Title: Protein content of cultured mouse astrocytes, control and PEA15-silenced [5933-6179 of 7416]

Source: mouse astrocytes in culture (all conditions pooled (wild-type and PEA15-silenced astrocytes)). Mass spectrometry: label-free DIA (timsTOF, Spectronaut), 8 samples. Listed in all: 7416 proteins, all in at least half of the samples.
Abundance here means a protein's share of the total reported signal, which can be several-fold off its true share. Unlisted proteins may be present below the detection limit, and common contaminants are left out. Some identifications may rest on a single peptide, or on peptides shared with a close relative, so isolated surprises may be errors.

Sorting nexin-21 (Snx21) [Q3UR97]: 12 ppm; Protein FAN (Nsmaf) [O35242]: 12 ppm, detected in 7 of 8; Tyrosine-protein kinase Fyn (Fyn) [P39688]: 12 ppm; Protein sidekick-2 (Sdk2) [Q6V4S5]: 12 ppm; Mineralization regulator ANKH (Ankh) [Q9JHZ2]: 12 ppm; Junctional adhesion molecule A (F11r) [O88792]: 12 ppm, detected in 6 of 8; Guanine nucleotide-binding protein-like 3 (Gnl3) [Q8CI11]: 12 ppm; LisH domain-containing protein ARMC9 (Armc9) [Q9D2I5]: 12 ppm; Transcription factor SOX-9 (Sox9) [Q04887]: 12 ppm; Unconventional prefoldin RPB5 interactor (Uri1) [Q3TLD5]: 12 ppm; Protein fem-1 homolog B (Fem1b) [Q9Z2G0]: 12 ppm; Syntaxin-binding protein 6 (Stxbp6) [Q8R3T5]: 12 ppm, detected in 6 of 8; Bone marrow stromal antigen 2 (Bst2) [Q8R2Q8]: 12 ppm, detected in 5 of 8; Proliferation marker protein Ki-67 (Mki67) [E9PVX6]: 12 ppm; Mitochondrial glutathione transporter SLC25A40 (Slc25a40) [Q8BGP6]: 12 ppm; CCN family member 1 (Ccn1) [P18406]: 12 ppm; Zinc finger protein 330 (Znf330) [Q922H9]: 12 ppm; Partitioning defective 3 homolog (Pard3) [Q99NH2]: 12 ppm; Trafficking protein particle complex subunit 2-like protein (Trappc2l) [Q9JME7]: 12 ppm; Sodium/myo-inositol cotransporter (Slc5a3) [Q9JKZ2]: 12 ppm; Transcription factor SPT20 homolog (Supt20h) [Q7TT00]: 12 ppm, detected in 4 of 8; Serine/arginine-rich splicing factor 4 (Srsf4) [Q8VE97]: 12 ppm; Sprouty-related, EVH1 domain-containing protein 1 (Spred1) [Q924S8]: 12 ppm, detected in 6 of 8; Coilin (Coil) [Q5SU73]: 12 ppm; DNA excision repair protein ERCC-6-like (Ercc6l) [Q8BHK9]: 12 ppm, detected in 6 of 8; Cell cycle control protein 50A (Tmem30a) [Q8VEK0]: 12 ppm; Sperm-associated antigen 7 (Spag7) [Q7TNE3]: 12 ppm.
Tyrosine--tRNA ligase, mitochondrial (Yars2) [Q8BYL4]: 12 ppm; Son of sevenless homolog 2 (Sos2) [Q02384]: 12 ppm; Serine/threonine-protein kinase LMTK2 (Lmtk2) [Q3TYD6]: 12 ppm; Hormone-sensitive lipase (Lipe) [P54310]: 12 ppm; DnaJ homolog subfamily C member 8 (Dnajc8) [Q6NZB0]: 12 ppm; Ubiquitin carboxyl-terminal hydrolase 30 (Usp30) [Q3UN04]: 12 ppm; Host cell factor 2 (Hcfc2) [Q9D968]: 12 ppm; HAUS augmin-like complex subunit 3 (Haus3) [Q8QZX2]: 12 ppm; BBSome complex member BBS4 (Bbs4) [Q8C1Z7]: 12 ppm; GTP-binding protein 10 (Gtpbp10) [Q8K013]: 12 ppm; ADP-ribosyl cyclase/cyclic ADP-ribose hydrolase 1 (Cd38) [P56528]: 12 ppm; Zinc finger Ran-binding domain-containing protein 2 (Zranb2) [Q9R020]: 12 ppm; Multivesicular body subunit 12B (Mvb12b) [Q6KAU4]: 12 ppm; Calsyntenin-1 (Clstn1) [Q9EPL2]: 12 ppm; Syncoilin (Sync) [Q9EPM5]: 12 ppm, detected in 7 of 8; Centrosomal protein of 41 kDa (Cep41) [Q99NF3]: 12 ppm; Mannosyl-oligosaccharide 1,2-alpha-mannosidase IB (Man1a2) [P39098]: 12 ppm; SEC14 domain and spectrin repeat-containing protein 1 (Sestd1) [Q80UK0]: 12 ppm; E3 ubiquitin-protein ligase TRIM33 (Trim33) [Q99PP7]: 12 ppm; DCN1-like protein 2 (Dcun1d2) [Q8BZJ7]: 12 ppm; Uridine diphosphate glucose pyrophosphatase NUDT14 (Nudt14) [Q9D142]: 12 ppm, detected in 6 of 8; Transmembrane protein 115 (Tmem115) [Q9WUH1]: 12 ppm, detected in 5 of 8; Zinc finger protein 787 (Znf787) [Q8BIF9]: 12 ppm; ABI gene family member 3 (Abi3) [Q8BYZ1]: 12 ppm; Angiomotin-like protein 2 (Amotl2) [Q8K371]: 12 ppm; Transport and Golgi organization protein 6 homolog (Tango6) [Q8C3S2]: 12 ppm; Non-lysosomal glucosylceramidase (Gba2) [Q69ZF3]: 12 ppm.
Ras-related protein Rab-36 (Rab36) [Q8CAM5]: 12 ppm; Urea transporter 1 (Slc14a1) [Q8VHL0]: 12 ppm, detected in 6 of 8; Polycomb group RING finger protein 2 (Pcgf2) [P23798]: 12 ppm, detected in 5 of 8; B-cell lymphoma/leukemia 10 (Bcl10) [Q9Z0H7]: 12 ppm, detected in 6 of 8; ADP-ribosylation factor-like protein 5A (Arl5a) [Q80ZU0]: 12 ppm; Dynein axonemal assembly factor 9 (Dnaaf9) [Q7TT23]: 12 ppm, detected in 7 of 8; Sorting nexin-25 (Snx25) [Q3ZT31]: 12 ppm, detected in 4 of 8; Histone deacetylase 4 (Hdac4) [Q6NZM9]: 12 ppm, detected in 7 of 8; Pre-mRNA-processing factor 39 (Prpf39) [Q8K2Z2]: 12 ppm; G kinase-anchoring protein 1 (Gkap1) [Q9JMB0]: 12 ppm; Polyphosphoinositide phosphatase (Fig4) [Q91WF7]: 12 ppm; Golgi phosphoprotein 3-like (Golph3l) [Q8R088]: 12 ppm, detected in 5 of 8; Peptidyl-prolyl cis-trans isomerase-like 4 (Ppil4) [Q9CXG3]: 12 ppm, detected in 7 of 8; HEAT repeat-containing protein 5B (Heatr5b) [Q8C547]: 12 ppm; Ral guanine nucleotide dissociation stimulator-like 1 (Rgl1) [Q60695]: 12 ppm; Actin-related protein 8 (Actr8) [Q8R2S9]: 12 ppm; E3 ubiquitin-protein ligase RNF135 (Rnf135) [Q9CWS1]: 12 ppm; Cyclin-dependent kinase 20 (Cdk20) [Q9JHU3]: 12 ppm, detected in 7 of 8; Mth938 domain-containing protein (Aamdc) [Q8R0P4]: 12 ppm, detected in 6 of 8; Myotubularin (Mtm1) [Q9Z2C5]: 12 ppm; Transmembrane protein 62 (Tmem62) [Q8BXJ9]: 12 ppm; Nuclear envelope pore membrane protein POM 121 (Pom121) [Q8K3Z9]: 12 ppm; Calcium-dependent secretion activator 1 (Cadps) [Q80TJ1]: 12 ppm; GDP-fucose protein O-fucosyltransferase 3 (Fut10) [Q5F2L2]: 12 ppm, detected in 4 of 8; Rho GTPase-activating protein SYDE1 (Syde1) [Q9DBZ9]: 12 ppm; Tubulin-specific chaperone A (Tbca) [P48428]: 12 ppm; Large subunit GTPase 1 homolog (Lsg1) [Q3UM18]: 12 ppm.
tRNA N(3)-cytidine methyltransferase METTL2 (Mettl2) [Q8BMK1]: 12 ppm, detected in 7 of 8; Collagen alpha-1(III) chain (Col3a1) [P08121]: 12 ppm; Methylmalonic aciduria type A homolog, mitochondrial (Mmaa) [Q8C7H1]: 12 ppm; Mitotic-spindle organizing protein 2 (Mzt2) [Q9CQ25]: 12 ppm; Protein FAM171A2 (Fam171a2) [A2A699]: 12 ppm; Zinc fingers and homeoboxes protein 3 (Zhx3) [Q8C0Q2]: 12 ppm; Beta-galactoside alpha-2,6-sialyltransferase 1 (St6gal1) [Q64685]: 12 ppm, detected in 5 of 8; Ephrin-B1 (Efnb1) [P52795]: 12 ppm, detected in 7 of 8; Adenylate cyclase type 9 (Adcy9) [P51830]: 12 ppm, detected in 6 of 8; Ribosome biogenesis protein BRX1 homolog (Brix1) [Q9DCA5]: 12 ppm; Neuronal vesicle trafficking-associated protein 2 (Nsg2) [P47759]: 12 ppm, detected in 6 of 8; Mitochondrial ornithine transporter 1 (Slc25a15) [Q9WVD5]: 12 ppm; Zinc finger protein with KRAB and SCAN domains 3 (Zkscan3) [Q91VW9]: 12 ppm; Histone-lysine N-methyltransferase SETD2 (Setd2) [E9Q5F9]: 12 ppm; Transcription factor SOX-6 (Sox6) [P40645]: 12 ppm; Protein phosphatase 1 regulatory subunit 37 (Ppp1r37) [Q8BKR5]: 12 ppm, detected in 7 of 8; Tetratricopeptide repeat protein 4 (Ttc4) [Q8R3H9]: 12 ppm, detected in 6 of 8; Nuclear factor of activated T-cells, cytoplasmic 3 (Nfatc3) [P97305]: 12 ppm; ATPase family AAA domain-containing protein 2 (Atad2) [Q8CDM1]: 12 ppm; COMM domain-containing protein 4 (Commd4) [Q9CQ02]: 12 ppm; Protein tyrosine phosphatase domain-containing protein 1 (Ptpdc1) [Q6NZK8]: 12 ppm; Iron-sulfur cluster assembly factor IBA57, mitochondrial (Iba57) [Q8CAK1]: 12 ppm; Transmembrane protein 135 (Tmem135) [Q9CYV5]: 12 ppm; Suppressor of SWI4 1 homolog (Ppan) [Q91YU8]: 12 ppm, detected in 6 of 8; Conserved oligomeric Golgi complex subunit 5 (Cog5) [Q8C0L8]: 11 ppm; Folliculin (Flcn) [Q8QZS3]: 11 ppm; Solute carrier family 35 member C2 (Slc35c2) [Q8VCX2]: 11 ppm.
Cyclin-T1 (Ccnt1) [Q9QWV9]: 11 ppm, detected in 7 of 8; Pre-mRNA-splicing regulator WTAP (Wtap) [Q9ER69]: 11 ppm; Calcium uptake protein 2, mitochondrial (Micu2) [Q8CD10]: 11 ppm; Transmembrane protein 150A (Tmem150a) [Q91WN2]: 11 ppm, detected in 7 of 8; Required for excision 1-B domain-containing protein (Rex1bd) [Q9CYZ6]: 11 ppm; Amyloid beta precursor like protein 2 (Aplp2) [Q06335]: 11 ppm; Inhibitor of nuclear factor kappa-B kinase subunit epsilon (Ikbke) [Q9R0T8]: 11 ppm; DnaJ homolog subfamily C member 30, mitochondrial (Dnajc30) [P59041]: 11 ppm; High affinity copper uptake protein 1 (Slc31a1) [Q8K211]: 11 ppm; Protein CLN8 (Cln8) [Q9QUK3]: 11 ppm; Rho GTPase-activating protein 31 (Arhgap31) [A6X8Z5]: 11 ppm; UPF0547 protein C16orf87 homolog (Q9CR55): 11 ppm, detected in 6 of 8; Zinc finger HIT domain-containing protein 3 (Znhit3) [Q9CQK1]: 11 ppm, detected in 6 of 8; Coiled-coil domain-containing protein 13 (Ccdc13) [D3YV10]: 11 ppm, detected in 6 of 8; Intraflagellar transport protein 20 homolog (Ift20) [Q61025]: 11 ppm; Adhesion G-protein coupled receptor G2 (Adgrg2) [Q8CJ12]: 11 ppm; Lysine-specific demethylase 2B (Kdm2b) [Q6P1G2]: 11 ppm, detected in 6 of 8; Protein O-glucosyltransferase 2 (Poglut2) [Q9JHP7]: 11 ppm; Ubiquitin-conjugating enzyme E2 A (Ube2a) [Q9Z255]: 11 ppm; Xaa-Arg dipeptidase (Pm20d2) [A3KG59]: 11 ppm; UV excision repair protein RAD23 homolog A (Rad23a) [P54726]: 11 ppm; Glutathione hydrolase 5 proenzyme (Ggt5) [Q9Z2A9]: 11 ppm; Microfibrillar-associated protein 1A (Mfap1a/Mfap1b) [C0HKD8]: 11 ppm; Nucleolar protein 14 (Nop14) [Q8R3N1]: 11 ppm; Structural maintenance of chromosomes protein 6 (Smc6) [Q924W5]: 11 ppm; E3 ubiquitin-protein ligase ZNF598 (Znf598) [Q80YR4]: 11 ppm; taurus) similar to intersectin long isoform 4 (ENSEMBL:ENSBTAP00000001528): 11 ppm, detected in 5 of 8.
Cytosolic carboxypeptidase 1 (Agtpbp1) [Q641K1]: 11 ppm, detected in 7 of 8; Activating signal cointegrator 1 complex subunit 3 (Ascc3) [E9PZJ8]: 11 ppm; Protein FRA10AC1 homolog (Fra10ac1) [Q8BP78]: 11 ppm; Tyrosine-protein kinase ABL1 (Abl1) [P00520]: 11 ppm; Actin-related protein 5 (Actr5) [Q80US4]: 11 ppm, detected in 7 of 8; CD48 antigen (Cd48) [P18181]: 11 ppm; Vang-like protein 2 (Vangl2) [Q91ZD4]: 11 ppm; Protein PAXX (Paxx) [Q8K0Y7]: 11 ppm, detected in 7 of 8; Calpain-7 (Capn7) [Q9R1S8]: 11 ppm, detected in 7 of 8; Glutamine--fructose-6-phosphate aminotransferase [isomerizing] 2 (Gfpt2) [Q9Z2Z9]: 11 ppm; FERM, ARHGEF and pleckstrin domain-containing protein 2 (Farp2) [Q91VS8]: 11 ppm, detected in 6 of 8; Acyl-CoA:lysophosphatidylglycerol acyltransferase 1 (Lpgat1) [Q91YX5]: 11 ppm; Spermatogenesis-associated serine-rich protein 2 (Spats2) [Q8K1N4]: 11 ppm; Uncharacterized aarF domain-containing protein kinase 5 (Adck5) [Q80V03]: 11 ppm, detected in 7 of 8; Phosphorylase b kinase gamma catalytic chain, skeletal muscle/heart isoform (Phkg1) [P07934]: 11 ppm; Protein S100-A3 (S100a3) [P62818]: 11 ppm, detected in 4 of 8; Ataxin-7-like protein 3B (Atxn7l3b) [Q3UD01]: 11 ppm; DNA repair endonuclease XPF (Ercc4) [Q9QZD4]: 11 ppm; Rapamycin-insensitive companion of mTOR (Rictor) [Q6QI06]: 11 ppm; G protein-coupled receptor kinase 6 (Grk6) [O70293]: 11 ppm; IQ motif and SEC7 domain-containing protein 2 (Iqsec2) [Q5DU25]: 11 ppm; Coiled-coil domain-containing protein 157 (Ccdc157) [Q5SPX1]: 11 ppm; Ras-related protein Rab-30 (Rab30) [Q923S9]: 11 ppm; Mediator of RNA polymerase II transcription subunit 29 (Med29) [Q9DB91]: 11 ppm, detected in 7 of 8; Menin (Men1) [O88559]: 11 ppm, detected in 7 of 8; Sestrin-1 (Sesn1) [P58006]: 11 ppm; Nesprin-3 (Syne3) [Q4FZC9]: 11 ppm.
Ankyrin repeat and MYND domain-containing protein 2 (Ankmy2) [Q3TPE9]: 11 ppm; E3 ubiquitin-protein ligase DZIP3 (Dzip3) [Q7TPV2]: 11 ppm; Serine/threonine-protein kinase PAK 4 (Pak4) [Q8BTW9]: 11 ppm; Protein disulfide isomerase Creld1 (Creld1) [Q91XD7]: 11 ppm; Treacle protein (Tcof1) [O08784]: 11 ppm; Probable ATP-dependent RNA helicase DDX20 (Ddx20) [Q9JJY4]: 11 ppm; Histone-lysine N-methyltransferase SETDB1 (Setdb1) [O88974]: 11 ppm; Angiomotin (Amot) [Q8VHG2]: 11 ppm, detected in 6 of 8; Procollagen galactosyltransferase 2 (Colgalt2) [Q6NVG7]: 11 ppm, detected in 7 of 8; Histone lysine acetyltransferase CREBBP (Crebbp) [P45481]: 11 ppm; Phosphatidylinositol-3,5-bisphosphate 3-phosphatase MTMR3 (Mtmr3) [Q8K296]: 11 ppm; Rhotekin (Rtkn) [Q8C6B2]: 11 ppm; Nuclear protein MDM1 (Mdm1) [Q9D067]: 11 ppm, detected in 7 of 8; Constitutive coactivator of peroxisome proliferator-activated receptor gamma (Fam120b) [Q6RI63]: 11 ppm; Delta and Notch-like epidermal growth factor-related receptor (Dner) [Q8JZM4]: 11 ppm, detected in 4 of 8; Rab11 family-interacting protein 2 (Rab11fip2) [G3XA57]: 11 ppm, detected in 7 of 8; Sodium/potassium/calcium exchanger 4 (Slc24a4) [Q8CGQ8]: 11 ppm, detected in 5 of 8; Inositol 1,4,5-trisphosphate-gated calcium channel ITPR3 (Itpr3) [P70227]: 11 ppm; Phosphatidylinositol 4-kinase type 2-beta (Pi4k2b) [Q8CBQ5]: 11 ppm; Interferon regulatory factor 8 (Irf8) [P23611]: 11 ppm, detected in 5 of 8; Charged multivesicular body protein 1B1 (Chmp1b1) [Q99LU0]: 11 ppm, detected in 6 of 8; Glycerophosphodiester phosphodiesterase domain-containing protein 5 (Gdpd5) [Q640M6]: 11 ppm; TNFAIP3-interacting protein 1 (Tnip1) [Q9WUU8]: 11 ppm, detected in 7 of 8; Guanine nucleotide-binding protein subunit beta-5 (Gnb5) [P62881]: 11 ppm; Cyclin-dependent kinase 14 (Cdk14) [O35495]: 11 ppm; Protein FMC1 homolog (Fmc1) [Q9CR13]: 11 ppm, detected in 7 of 8; Activating signal cointegrator 1 (Trip4) [Q9QXN3]: 11 ppm.
Bridge-like lipid transfer protein family member 1 (Bltp1) [A2AAE1]: 11 ppm; Bombesin receptor-activated protein C6orf89 homolog (Q99KU6): 11 ppm, detected in 6 of 8; Voltage-dependent calcium channel gamma-7 subunit (Cacng7) [P62956]: 11 ppm, detected in 7 of 8; Tyrosine-protein phosphatase non-receptor type 18 (Ptpn18) [Q61152]: 11 ppm, detected in 6 of 8; ATP-dependent RNA helicase DDX51 (Ddx51) [Q6P9R1]: 11 ppm; Lysophospholipid acyltransferase LPCAT4 (Lpcat4) [Q6NVG1]: 11 ppm; Inositol polyphosphate-4-phosphatase type I A (Inpp4a) [Q9EPW0]: 11 ppm; Protein AATF (Aatf) [Q9JKX4]: 11 ppm; UV radiation resistance-associated protein (Uvrag) [Q8K245]: 11 ppm; 5'-3' exonuclease PLD3 (Pld3) [O35405]: 11 ppm; Outer dynein arm-docking complex subunit 4 (Odad4) [Q9D4B2]: 11 ppm; Runt-related transcription factor 1 (Runx1) [Q03347]: 11 ppm; Cytosolic iron-sulfur assembly component 2B (Ciao2b) [Q9D187]: 11 ppm; Mesoderm induction early response protein 1 (Mier1) [Q5UAK0]: 11 ppm, detected in 6 of 8; Inositol-tetrakisphosphate 1-kinase (Itpk1) [Q8BYN3]: 11 ppm; Sperm-associated antigen 1 (Spag1) [Q80ZX8]: 11 ppm; Protein CIP2A (Cip2a) [Q8BWY9]: 11 ppm, detected in 7 of 8; Zinc finger CCCH domain-containing protein 14 (Zc3h14) [Q8BJ05]: 11 ppm; Cyclin-H (Ccnh) [Q61458]: 11 ppm; Transforming growth factor beta-2 proprotein (Tgfb2) [P27090]: 11 ppm, detected in 7 of 8; Serine/threonine-protein kinase SMG1 (Smg1) [Q8BKX6]: 11 ppm; Beta-1,3-galactosyltransferase 6 (B3galt6) [Q91Z92]: 11 ppm; Mitogen-activated protein kinase 8 (Mapk8) [Q91Y86]: 11 ppm; RNA-binding protein 28 (Rbm28) [Q8CGC6]: 11 ppm, detected in 7 of 8; Protein smoothened (Smo) [P56726]: 11 ppm, detected in 5 of 8; Zinc transporter 6 (Slc30a6) [Q8BJM5]: 11 ppm; Tetraspanin-6 (Tspan6) [O70401]: 11 ppm.
YEATS domain-containing protein 4 (Yeats4) [Q9CR11]: 11 ppm; Cyclin-dependent kinase 2-interacting protein (Cinp) [Q9D0V8]: 11 ppm, detected in 7 of 8; Neurexin-1 (Nrxn1) [Q9CS84]: 11 ppm; Threonylcarbamoyladenosine tRNA methylthiotransferase (Cdkal1) [Q91WE6]: 11 ppm; GAS2-like protein 1 (Gas2l1) [Q8JZP9]: 11 ppm; Phosphatidylcholine transfer protein (Pctp) [P53808]: 11 ppm, detected in 4 of 8; Adenylate cyclase type 6 (Adcy6) [Q01341]: 11 ppm; Protein C-mannosyl-transferase DPY19L1 (Dpy19l1) [A6X919]: 11 ppm; FYVE, RhoGEF and PH domain-containing protein 6 (Fgd6) [Q69ZL1]: 11 ppm, detected in 7 of 8; Copper homeostasis protein cutC homolog (Cutc) [Q9D8X1]: 11 ppm; 5-aminolevulinate synthase, non-specific, mitochondrial (Alas1) [Q8VC19]: 11 ppm; Synemin (Synm) [Q70IV5]: 11 ppm; MORC family CW-type zinc finger protein 3 (Morc3) [F7BJB9]: 11 ppm; Microtubule nucleation factor SSNA1 (Ssna1) [Q9JJ94]: 11 ppm; Serine incorporator 1 (Serinc1) [Q9QZI8]: 11 ppm, detected in 4 of 8; Signal transducer and activator of transcription 5A (Stat5a) [P42230]: 11 ppm; Ferroptosis suppressor protein 1 (Aifm2) [Q8BUE4]: 11 ppm; Signal-induced proliferation-associated 1-like protein 3 (Sipa1l3) [G3X9J0]: 11 ppm; Voltage-gated hydrogen channel 1 (Hvcn1) [Q3U2S8]: 11 ppm, detected in 7 of 8; Bromodomain-containing protein 2 (Brd2) [Q7JJ13]: 11 ppm; RanBP-type and C3HC4-type zinc finger-containing protein 1 (Rbck1) [Q9WUB0]: 11 ppm; ETS-related transcription factor Elf-2 (Elf2) [Q9JHC9]: 11 ppm, detected in 7 of 8; Methyl-CpG-binding domain protein 1 (Mbd1) [Q9Z2E2]: 11 ppm; Cyclin-dependent kinase inhibitor 1 (Cdkn1a) [P39689]: 11 ppm; Peroxisomal membrane protein 2 (Pxmp2) [P42925]: 11 ppm; BH3-interacting domain death agonist (Bid) [P70444]: 11 ppm; Leucine-rich repeat-containing protein 34 (Lrrc34) [Q9DAM1]: 11 ppm, detected in 7 of 8.
Protein kinase C and casein kinase substrate in neurons protein 1 (Pacsin1) [Q61644]: 11 ppm; Volume-regulated anion channel subunit LRRC8B (Lrrc8b) [Q5DU41]: 11 ppm; Tetratricopeptide repeat protein 17 (Ttc17) [E9PVB5]: 11 ppm; G-protein-signaling modulator 1 (Gpsm1) [Q6IR34]: 11 ppm.